Gulonolactone

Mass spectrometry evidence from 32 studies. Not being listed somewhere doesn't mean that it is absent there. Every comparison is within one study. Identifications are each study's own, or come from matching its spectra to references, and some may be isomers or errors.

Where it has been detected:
* urine (Homo sapiens) [4 studies]
* blood serum (Mus musculus) [3 studies]
* blood plasma (Homo sapiens) [2 studies]
* blood serum (Homo sapiens) [2 studies]
* feces (Homo sapiens) [2 studies]
* liver (Mus musculus) [2 studies]
* feces (Canis lupus familiaris) [1 study]
* larva (Danio rerio) [1 study]
* latex (Hevea brasiliensis) [1 study]
* pancreas (Homo sapiens) [1 study]
* cord blood plasma (Homo sapiens) [1 study]
* liver (Homo sapiens) [1 study]
* jejunum lumen (Homo sapiens) [1 study]
* peripheral blood mononuclear cells (Homo sapiens) [1 study]
* tumor-associated myeloid cells (Homo sapiens) [1 study]
* red blood cells (Homo sapiens) [1 study]
* lung (Mus musculus) [1 study]
* cerebral cortex (Mus musculus) [1 study]
* kidney (Mus musculus) [1 study]
* tumor-associated myeloid cells (Mus musculus) [1 study]
* bone marrow-derived macrophages (Mus musculus) [1 study]
* heart (Mus musculus) [1 study]
* gastrocnemius muscle (Mus musculus) [1 study]
* extensor digitorum longus muscle (Mus musculus) [1 study]
* soleus muscle (Mus musculus) [1 study]
* lung (Rattus norvegicus) [1 study]
* cerebral cortex (Rattus norvegicus) [1 study]

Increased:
* post-stroke depression model vs sham operation [brain cortex of rats]: 1.5-fold (n=6)
* db/db vs WT, both exposed to room air [lungs of 10-week-old female db/db mice vs lungs of 10-week-old female WT C57BL/6J mice]: 2.1-fold (n=8)

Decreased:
* IL-4 (20 ng/ml, 16 h) vs untreated, in wild-type [bone marrow-derived macrophages from C57BL/6J mice]: 2.2-fold (n=4)